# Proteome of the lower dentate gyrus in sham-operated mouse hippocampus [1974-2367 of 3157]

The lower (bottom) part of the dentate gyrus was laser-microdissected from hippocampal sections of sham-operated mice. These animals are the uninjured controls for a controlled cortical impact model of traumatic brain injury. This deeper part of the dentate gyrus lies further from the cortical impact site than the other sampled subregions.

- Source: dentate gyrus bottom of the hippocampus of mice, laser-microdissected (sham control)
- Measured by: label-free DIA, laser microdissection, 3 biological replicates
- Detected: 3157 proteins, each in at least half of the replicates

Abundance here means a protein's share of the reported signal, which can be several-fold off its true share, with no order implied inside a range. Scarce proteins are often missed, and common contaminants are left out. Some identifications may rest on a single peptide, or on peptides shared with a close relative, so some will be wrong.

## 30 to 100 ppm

| gene | protein |
| --- | --- |
| Ablim1 | Actin-binding LIM protein 1 |
| Actbl2 | Beta-actin-like protein 2 |
| Agfg1 | Arf-GAP domain and FG repeat-containing protein 1 |
| Akr1e2 | 1,5-anhydro-D-fructose reductase |
| Apba1 | Amyloid-beta A4 precursor protein-binding family A member 1 |
| Araf | Serine/threonine-protein kinase A-Raf |
| Arhgef9 | Rho guanine nucleotide exchange factor 9 |
| Arih1 | E3 ubiquitin-protein ligase ARIH1 |
| Armt1 | Damage-control phosphatase ARMT1 |
| Arpp19 | cAMP-regulated phosphoprotein 19 |
| Arrb1 | Beta-arrestin-1 |
| Atxn2l | Ataxin-2-like protein |
| Bckdha | 2-oxoisovalerate dehydrogenase subunit alpha, mitochondrial |
| Blvrb | Flavin reductase (NADPH) |
| Brsk1 | Serine/threonine-protein kinase BRSK1 |
| Cacna1c | Voltage-dependent L-type calcium channel subunit alpha-1C |
| Cd151 | CD151 antigen |
| Cdc5l | Cell division cycle 5-like protein |
| Cdv3 | Protein CDV3 |
| Cfdp1 | Craniofacial development protein 1 |
| Cherp | Calcium homeostasis endoplasmic reticulum protein |
| Chkb | Choline/ethanolamine kinase |
| Ckap4 | Cytoskeleton-associated protein 4 |
| Ckap5 | Cytoskeleton-associated protein 5 |
| Cnr1 | Cannabinoid receptor 1 |
| Coa3 | Cytochrome c oxidase assembly factor 3 homolog, mitochondrial |
| Copg2 | Coatomer subunit gamma-2 |
| Cpsf7 | Cleavage and polyadenylation specificity factor subunit 7 |
| Crat | Carnitine O-acetyltransferase |
| Creld1 | Protein disulfide isomerase Creld1 |
| Cryzl1 | Quinone oxidoreductase-like protein 1 |
| Csnk1e | Casein kinase I isoform epsilon |
| Cyth2 | Cytohesin-2 |
| Dcps | m7GpppX diphosphatase |
| Dgkb | Diacylglycerol kinase beta |
| Dgkh | Diacylglycerol kinase eta |
| Dgkq | Diacylglycerol kinase theta |
| Dhrs7 | Dehydrogenase/reductase SDR family member 7 |
| Diaph1 | Protein diaphanous homolog 1 |
| Dip2b | Disco-interacting protein 2 homolog B |
| Dlgap3 | Disks large-associated protein 3 |
| Dnaja1 | DnaJ homolog subfamily A member 1 |
| Drg2 | Developmentally-regulated GTP-binding protein 2 |
| Dynll1 | Dynein light chain 1, cytoplasmic |
| Ecpas | Proteasome adapter and scaffold protein ECM29 |
| Eea1 | Early endosome antigen 1 |
| Eef1akmt1 | EEF1A lysine methyltransferase 1 |
| Eif2b5 | Translation initiation factor eIF2B subunit epsilon |
| Eif3j1/Eif3j2 | Eukaryotic translation initiation factor 3 subunit J-A |
| Eif5 | Eukaryotic translation initiation factor 5 |
| Elp1 | Elongator complex protein 1 |
| Elp3 | Elongator complex protein 3 |
| Entpd2 | Ectonucleoside triphosphate diphosphohydrolase 2 |
| Epdr1 | Mammalian ependymin-related protein 1 |
| Ephx1 | Epoxide hydrolase 1 |
| Etf1 | Eukaryotic peptide chain release factor subunit 1 |
| Exoc6b | Exocyst complex component 6B |
| Exoc8 | Exocyst complex component 8 |
| Faf1 | FAS-associated factor 1 |
| Fah | Fumarylacetoacetase |
| Fmnl1 | Formin-like protein 1 |
| Frrs1l | DOMON domain-containing protein FRRS1L |
| Fxr1 | RNA-binding protein FXR1 |
| Fyn | Tyrosine-protein kinase Fyn |
| Gabra5 | Gamma-aminobutyric acid receptor subunit alpha-5 |
| Gabrg2 | Gamma-aminobutyric acid receptor subunit gamma-2 |
| Gclc | Glutamate--cysteine ligase catalytic subunit |
| GOLGA7B | Golgin subfamily A member 7B |
| Gorasp2 | Golgi reassembly-stacking protein 2 |
| Gpc5 | Glypican-5 |
| Grk2 | Beta-adrenergic receptor kinase 1 |
| Gtf2i | General transcription factor II-I |
| Hbb-b1 | Hemoglobin subunit beta-1 |
| Hdlbp | Vigilin |
| Hibch | 3-hydroxyisobutyryl-CoA hydrolase, mitochondrial |
| Isoc1 | Isochorismatase domain-containing protein 1 |
| Itga6 | Integrin alpha-6 |
| Itsn2 | Intersectin-2 |
| Kcnq2 | Potassium voltage-gated channel subfamily KQT member 2 |
| Klc1 | Kinesin light chain 1 |
| Kpna3 | Importin subunit alpha-4 |
| L2hgdh | L-2-hydroxyglutarate dehydrogenase, mitochondrial |
| Lamb2 | Laminin subunit beta-2 |
| Lnpk | Endoplasmic reticulum junction formation protein lunapark |
| Lrpap1 | Alpha-2-macroglobulin receptor-associated protein |
| Lrrc47 | Leucine-rich repeat-containing protein 47 |
| Lrrc4b | Leucine-rich repeat-containing protein 4B |
| Lrrc57 | Leucine-rich repeat-containing protein 57 |
| Luc7l2 | Putative RNA-binding protein Luc7-like 2 |
| Lysmd2 | LysM and putative peptidoglycan-binding domain-containing protein 2 |
| Map7d1 | MAP7 domain-containing protein 1 |
| Mark2 | Serine/threonine-protein kinase MARK2 |
| Mars1 | Methionine--tRNA ligase, cytoplasmic |
| Mblac2 | Acyl-coenzyme A thioesterase MBLAC2 |
| Mief1 | Mitochondrial dynamics protein MID51 |
| Mix23 | Protein MIX23 |
| Mri1 | Methylthioribose-1-phosphate isomerase |
| Mrpl17 | Large ribosomal subunit protein bL17m |
| Mrpl4 | Large ribosomal subunit protein uL4m |
| Mrpl53 | Large ribosomal subunit protein mL53 |
| Mrps26 | Small ribosomal subunit protein mS26 |
| Msra | Mitochondrial peptide methionine sulfoxide reductase |
| Nap1l1 | Nucleosome assembly protein 1-like 1 |
| Ncs1 | Neuronal calcium sensor 1 |
| Neo1 | Neogenin |
| Nln | Neurolysin, mitochondrial |
| Nme2 | Nucleoside diphosphate kinase B |
| Nomo1 | BOS complex subunit NOMO1 |
| Nptxr | Neuronal pentraxin receptor |
| Nrbp2 | Nuclear receptor-binding protein 2 |
| Nrxn2 | Neurexin-2 |
| Nsmf | NMDA receptor synaptonuclear signaling and neuronal migration factor |
| Nxt2/Nxt1 | NTF2-related export protein 2 |
| Oscp1 | Protein OSCP1 |
| Ostf1 | Osteoclast-stimulating factor 1 |
| Pccb | Propionyl-CoA carboxylase beta chain, mitochondrial |
| Pcyox1 | Prenylcysteine oxidase 1 |
| Pde1a | Dual specificity calcium/calmodulin-dependent 3',5'-cyclic nucleotide phosphodiesterase 1A |
| Pgm3 | Phosphoacetylglucosamine mutase |
| Pi4k2a | Phosphatidylinositol 4-kinase type 2-alpha |
| Pigs | GPI-anchor transamidase component PIGS |
| Pip4k2a | Phosphatidylinositol 5-phosphate 4-kinase type-2 alpha |
| Plaa | Phospholipase A-2-activating protein |
| Plxnb1 | Plexin-B1 |
| Pnpo | Pyridoxine-5'-phosphate oxidase |
| Ppil1 | Peptidyl-prolyl cis-trans isomerase-like 1 |
| Ppp1r1a | Protein phosphatase 1 regulatory subunit 1A |
| Prune1 | Exopolyphosphatase PRUNE1 |
| Psd3 | PH and SEC7 domain-containing protein 3 |
| Q8VE95 | UPF0598 protein C8orf82 homolog |
| Rab23 | Ras-related protein Rab-23 |
| Ralgapb | Ral GTPase-activating protein subunit beta |
| Rasa3 | Ras GTPase-activating protein 3 |
| Rbfox2/Rbfox1 | RNA binding protein fox-1 homolog 2 |
| Rcan1 | Calcipressin-1 |
| Relch | RAB11-binding protein RELCH |
| Rlbp1 | Retinaldehyde-binding protein 1 |
| Rnf7 | RING-box protein 2 |
| Rnmt | mRNA cap guanine-N(7) methyltransferase |
| Scamp1 | Secretory carrier-associated membrane protein 1 |
| Sema7a | Semaphorin-7A |
| Sf3a2 | Splicing factor 3A subunit 2 |
| Sgtb | Small glutamine-rich tetratricopeptide repeat-containing protein beta |
| Sh2b1 | SH2B adapter protein 1 |
| Skt | Sickle tail protein |
| Slc22a17 | Solute carrier family 22 member 17 |
| Slirp | SRA stem-loop-interacting RNA-binding protein, mitochondrial |
| Smap1 | Stromal membrane-associated protein 1 |
| Smarca5 | SWI/SNF-related matrix-associated actin-dependent regulator of chromatin subfamily A member 5 |
| Snx2 | Sorting nexin-2 |
| Srgap2 | SLIT-ROBO Rho GTPase-activating protein 2 |
| Srpk2 | SRSF protein kinase 2 |
| Strip2 | Striatin-interacting proteins 2 |
| Sult4a1 | Sulfotransferase 4A1 |
| Tanc1 | Protein TANC1 |
| Tbrg4 | FAST kinase domain-containing protein 4 |
| Tecpr1 | Tectonin beta-propeller repeat-containing protein 1 |
| Tln2 | Talin-2 |
| Tm9sf2 | Transmembrane 9 superfamily member 2 |
| Tm9sf4 | Transmembrane 9 superfamily member 4 |
| Top2b | DNA topoisomerase 2-beta |
| Trim46 | Tripartite motif-containing protein 46 |
| Ttyh3 | Protein tweety homolog 3 |
| Uba3 | NEDD8-activating enzyme E1 catalytic subunit |
| Ube2d1 | Ubiquitin-conjugating enzyme E2 D1 |
| Ufm1 | Ubiquitin-fold modifier 1 |
| Vamp7 | Vesicle-associated membrane protein 7 |
| Vgf | Neurosecretory protein VGF |
| Vps25 | Vacuolar protein-sorting-associated protein 25 |
| Vps28 | Vacuolar protein sorting-associated protein 28 homolog |
| Wdr48 | WD repeat-containing protein 48 |
| Ythdf1 | YTH domain-containing family protein 1 |
| Zc2hc1a | Zinc finger C2HC domain-containing protein 1A |

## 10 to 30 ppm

| gene name | protein name |
| --- | --- |
| Abcb1a | ATP-dependent translocase ABCB1 |
| Abcf1 | ATP-binding cassette sub-family F member 1 |
| Abcg2 | Broad substrate specificity ATP-binding cassette transporter ABCG2 |
| Abracl | Costars family protein ABRACL |
| Acaca | Acetyl-CoA carboxylase 1 |
| Acap2 | Arf-GAP with coiled-coil, ANK repeat and PH domain-containing protein 2 |
| Acbd6 | Acyl-CoA-binding domain-containing protein 6 |
| Adam11 | Disintegrin and metalloproteinase domain-containing protein 11 |
| Adap2 | Arf-GAP with dual PH domain-containing protein 2 |
| Adck1 | AarF domain-containing protein kinase 1 |
| Adcy2 | Adenylate cyclase type 2 |
| Adcy9 | Adenylate cyclase type 9 |
| Adgrb2 | Adhesion G protein-coupled receptor B2 |
| Adgrl3 | Adhesion G protein-coupled receptor L3 |
| Adprh | ADP-ribosylhydrolase ARH1 |
| Agpat1 | 1-acyl-sn-glycerol-3-phosphate acyltransferase alpha |
| Aldh3a2 | Aldehyde dehydrogenase family 3 member A2 |
| Aldh4a1 | Delta-1-pyrroline-5-carboxylate dehydrogenase, mitochondrial |
| Alg2 | Alpha-1,3/1,6-mannosyltransferase ALG2 |
| Amer2 | APC membrane recruitment protein 2 |
| Appl2 | DCC-interacting protein 13-beta |
| Aprt | Adenine phosphoribosyltransferase |
| Arhgap32 | Rho GTPase-activating protein 32 |
| Arhgap39 | Rho GTPase-activating protein 39 |
| Arpin | Arpin |
| Asap1 | Arf-GAP with SH3 domain, ANK repeat and PH domain-containing protein 1 |
| Atcay | Caytaxin |
| Atg7 | Ubiquitin-like modifier-activating enzyme ATG7 |
| Atp2b4 | Plasma membrane calcium-transporting ATPase 4 |
| Bcl11b | B-cell lymphoma/leukemia 11B |
| C1qtnf4 | Complement C1q tumor necrosis factor-related protein 4 |
| Cacna1a | Voltage-dependent P/Q-type calcium channel subunit alpha-1A |
| Cad | Multifunctional protein CAD |
| Camkk1 | Calcium/calmodulin-dependent protein kinase kinase 1 |
| Camkk2 | Calcium/calmodulin-dependent protein kinase kinase 2 |
| Cbx1 | Chromobox protein homolog 1 |
| Ccdc124 | Coiled-coil domain-containing protein 124 |
| Ccny | Cyclin-Y |
| Ccs | Copper chaperone for superoxide dismutase |
| Cd200 | OX-2 membrane glycoprotein |
| Cdh13 | Cadherin-13 |
| Cdk14 | Cyclin-dependent kinase 14 |
| Cep170b | Centrosomal protein of 170 kDa protein B |
| Chm | Rab proteins geranylgeranyltransferase component A 1 |
| Chmp2b | Charged multivesicular body protein 2b |
| Clec16a | Protein CLEC16A |
| Clint1 | Clathrin interactor 1 |
| Clip2 | CAP-Gly domain-containing linker protein 2 |
| Clmn | Calmin |
| Cmtr1 | Cap-specific mRNA (nucleoside-2'-O-)-methyltransferase 1 |
| Col1a2 | Collagen alpha-2(I) chain |
| Col4a1 | Collagen alpha-1(IV) chain |
| Cops2 | COP9 signalosome complex subunit 2 |
| Cops5 | COP9 signalosome complex subunit 5 |
| Coq7 | NADPH-dependent 3-demethoxyubiquinone 3-hydroxylase, mitochondrial |
| Cpne2 | Copine-2 |
| Cpox | Oxygen-dependent coproporphyrinogen-III oxidase, mitochondrial |
| Crkl | Crk-like protein |
| Ctsa | Lysosomal protective protein |
| Ctsb | Cathepsin B |
| Cul4b | Cullin-4B |
| Cyld | Ubiquitin carboxyl-terminal hydrolase CYLD |
| Dcc | Netrin receptor DCC |
| Dctn4 | Dynactin subunit 4 |
| Ddah2 | Putative hydrolase DDAH2 |
| Ddx46 | Probable ATP-dependent RNA helicase DDX46 |
| Denr | Density-regulated protein |
| Dgki | Diacylglycerol kinase iota |
| Dgkz | Diacylglycerol kinase zeta |
| Dip2a | Disco-interacting protein 2 homolog A |
| Dmac2l | ATP synthase subunit s, mitochondrial |
| Dync1li2 | Cytoplasmic dynein 1 light intermediate chain 2 |
| Eci1 | Enoyl-CoA delta isomerase 1, mitochondrial |
| Efl1 | Elongation factor-like GTPase 1 |
| Eif2b4 | Translation initiation factor eIF2B subunit delta |
| Eipr1 | EARP and GARP complex-interacting protein 1 |
| Elavl4 | ELAV-like protein 4 |
| Emc2 | ER membrane protein complex subunit 2 |
| Exoc1 | Exocyst complex component 1 |
| Exoc5 | Exocyst complex component 5 |
| F3 | Tissue factor |
| Fam131b | Protein FAM131B |
| Fam162a | Protein FAM162A |
| Fam168a | Protein FAM168A |
| Fam171a2 | Protein FAM171A2 |
| Fbll1 | RNA 2'-O-methyltransferase FBLL1 |
| Fbxo22 | F-box only protein 22 |
| Fgf13 | Fibroblast growth factor 13 |
| Fibp | Acidic fibroblast growth factor intracellular-binding protein |
| Fis1 | Mitochondrial fission 1 protein |
| Flna | Filamin-A |
| Fn3k | Fructosamine-3-kinase |
| Foxk1 | Forkhead box protein K1 |
| Fry | Protein furry homolog |
| Fundc2 | FUN14 domain-containing protein 2 |
| Gaa | Lysosomal alpha-glucosidase |
| Galk1 | Galactokinase |
| Gas7 | Growth arrest-specific protein 7 |
| Gcdh | Glutaryl-CoA dehydrogenase, mitochondrial |
| Glg1 | Golgi apparatus protein 1 |
| Gmds | GDP-mannose 4,6 dehydratase |
| Gstk1 | Glutathione S-transferase kappa 1 |
| Gtpbp1 | GTP-binding protein 1 |
| Gucy1b1 | Guanylate cyclase soluble subunit beta-1 |
| Gys1 | Glycogen [starch] synthase, muscle |
| Habp4 | Intracellular hyaluronan-binding protein 4 |
| Hdac2 | Histone deacetylase 2 |
| Homer2 | Homer protein homolog 2 |
| Hspb1 | Heat shock protein beta-1 |
| Hspbp1 | Hsp70-binding protein 1 |
| Ide | Insulin-degrading enzyme |
| Ipo4 | Importin-4 |
| Itgb8 | Integrin beta-8 |
| Kpna6 | Importin subunit alpha-7 |
| Ksr1 | Kinase suppressor of Ras 1 |
| Lman2 | Vesicular integral-membrane protein VIP36 |
| Lsm2 | U6 snRNA-associated Sm-like protein LSm2 |
| Macrod1 | ADP-ribose glycohydrolase MACROD1 |
| Map2k4 | Dual specificity mitogen-activated protein kinase kinase 4 |
| Map4k3 | Mitogen-activated protein kinase kinase kinase kinase 3 |
| Map7 | Ensconsin |
| Mapk9 | Mitogen-activated protein kinase 9 |
| Mark3 | MAP/microtubule affinity-regulating kinase 3 |
| Mars2 | Methionine--tRNA ligase, mitochondrial |
| Mccc1 | Methylcrotonoyl-CoA carboxylase subunit alpha, mitochondrial |
| Mmab | Corrinoid adenosyltransferase MMAB |
| Mrpl21 | Large ribosomal subunit protein bL21m |
| Mrpl24 | Large ribosomal subunit protein uL24m |
| Mrpl43 | Large ribosomal subunit protein mL43 |
| Mrpl58 | Large ribosomal subunit protein mL62 |
| Mrps28 | Small ribosomal subunit protein bS1m |
| Mrps7 | Small ribosomal subunit protein uS7m |
| Mtmr9 | Myotubularin-related protein 9 |
| Myo6 | Unconventional myosin-VI |
| Naa15 | N-alpha-acetyltransferase 15, NatA auxiliary subunit |
| Nae1 | NEDD8-activating enzyme E1 regulatory subunit |
| Nek6/Nek7 | Serine/threonine-protein kinase Nek6 |
| Nf1 | Neurofibromin |
| Nnt | NAD(P) transhydrogenase, mitochondrial |
| Nop58 | Nucleolar protein 58 |
| Nploc4 | Nuclear protein localization protein 4 homolog |
| Nt5c1a | Cytosolic 5'-nucleotidase 1A |
| Nudt16l1 | Tudor-interacting repair regulator protein |
| Nup54 | Nuclear pore complex protein Nup54 |
| Nup93 | Nuclear pore complex protein Nup93 |
| Oxsr1 | Serine/threonine-protein kinase OSR1 |
| Padi2 | Protein-arginine deiminase type-2 |
| Pafah1b3 | Platelet-activating factor acetylhydrolase IB subunit alpha1 |
| Pcif1 | mRNA (2'-O-methyladenosine-N(6)-)-methyltransferase |
| Pdcd5 | Programmed cell death protein 5 |
| Pdia4 | Protein disulfide-isomerase A4 |
| Pdp1 | [Pyruvate dehydrogenase [acetyl-transferring]]-phosphatase 1, mitochondrial |
| Pdpr | Pyruvate dehydrogenase phosphatase regulatory subunit, mitochondrial |
| Pip5k1a | Phosphatidylinositol 4-phosphate 5-kinase type-1 alpha |
| Plcb3 | 1-phosphatidylinositol 4,5-bisphosphate phosphodiesterase beta-3 |
| Plcd1 | 1-phosphatidylinositol 4,5-bisphosphate phosphodiesterase delta-1 |
| Pnpla8 | Calcium-independent phospholipase A2-gamma |
| Polr2i | DNA-directed RNA polymerase II subunit RPB9 |
| Ppa2 | Inorganic pyrophosphatase 2, mitochondrial |
| Ppp2r2d | Serine/threonine-protein phosphatase 2A 55 kDa regulatory subunit B delta isoform |
| Ppp6r3 | Serine/threonine-protein phosphatase 6 regulatory subunit 3 |
| Psmd14 | 26S proteasome non-ATPase regulatory subunit 14 |
| Psmd7 | 26S proteasome non-ATPase regulatory subunit 7 |
| Psme3 | Proteasome activator complex subunit 3 |
| Ptk2 | Focal adhesion kinase 1 |
| Ptpn23 | Tyrosine-protein phosphatase non-receptor type 23 |
| Pum1 | Pumilio homolog 1 |
| Pym1 | Partner of Y14 and mago |
| Rabgap1 | Rab GTPase-activating protein 1 |
| Rangap1 | Ran GTPase-activating protein 1 |
| Rbm4/Rbm4b | RNA-binding protein 4 |
| Ripor1 | Rho family-interacting cell polarization regulator 1 |
| Rmdn3 | Regulator of microtubule dynamics protein 3 |
| Rtn4rl2 | Reticulon-4 receptor-like 2 |
| Scn2b | Sodium channel regulatory subunit beta-2 |
| Sec16a | Protein transport protein Sec16A |
| Sec61b | Protein transport protein Sec61 subunit beta |
| Sf1 | Splicing factor 1 |
| Sh2d5 | SH2 domain-containing protein 5 |
| Sh3gl1 | Endophilin-A2 |
| Shank3 | SH3 and multiple ankyrin repeat domains protein 3 |
| Sik3 | Serine/threonine-protein kinase SIK3 |
| Sirt5 | NAD-dependent protein deacylase sirtuin-5, mitochondrial |
| Slc17a6 | Vesicular glutamate transporter 2 |
| Slc2a3 | Solute carrier family 2, facilitated glucose transporter member 3 |
| Slc6a1 | Sodium- and chloride-dependent GABA transporter 1 |
| Slc6a7 | Sodium-dependent proline transporter |
| Sltm | SAFB-like transcription modulator |
| Smad3 | Mothers against decapentaplegic homolog 3 |
| Snrpd1 | Small nuclear ribonucleoprotein Sm D1 |
| Snta1 | Alpha-1-syntrophin |
| Snw1 | SNW domain-containing protein 1 |
| Snx4 | Sorting nexin-4 |
| Sorl1 | Sortilin-related receptor |
| Spcs2 | Signal peptidase complex subunit 2 |
| Ssrp1 | FACT complex subunit SSRP1 |
| Stim2 | Stromal interaction molecule 2 |
| Stub1 | E3 ubiquitin-protein ligase CHIP |
| Stx7 | Syntaxin-7 |
| Sugt1 | Protein SGT1 homolog |
| Tanc2 | Protein TANC2 |
| Taok1 | Serine/threonine-protein kinase TAO1 |
| Tjp1 | Tight junction protein 1 |
| Tnpo3 | Transportin-3 |
| Tprg1l | Tumor protein p63-regulated gene 1-like protein |
| Trappc4 | Trafficking protein particle complex subunit 4 |
| Tsfm | Elongation factor Ts, mitochondrial |
| Ttc9 | Tetratricopeptide repeat protein 9A |
| Tubb6 | Tubulin beta-6 chain |
| Tubgcp3 | Gamma-tubulin complex component 3 |
| Uba5 | Ubiquitin-like modifier-activating enzyme 5 |
| Uckl1 | Uridine-cytidine kinase-like 1 |
| Uqcc1 | Ubiquinol-cytochrome c reductase complex assembly factor 1 |
| Uros | Uroporphyrinogen-III synthase |
| Usp11 | Ubiquitin carboxyl-terminal hydrolase 11 |
| Vps50 | Syndetin |
| Vti1a | Vesicle transport through interaction with t-SNAREs homolog 1A |
| Wdr26 | WD repeat-containing protein 26 |
| Znf326 | DBIRD complex subunit ZNF326 |
| Znrd2 | Protein ZNRD2 |
| Zranb2 | Zinc finger Ran-binding domain-containing protein 2 |